## PE O-18:2_24:2

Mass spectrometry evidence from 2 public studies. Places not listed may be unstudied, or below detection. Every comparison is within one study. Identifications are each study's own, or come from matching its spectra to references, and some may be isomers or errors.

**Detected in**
- brain (Mus musculus): 1 study
- bone marrow-derived macrophages (Mus musculus): 1 study

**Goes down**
- bone marrow-derived macrophages from mice; LPS plus IFNγ vs untreated: 1.8× (n=4)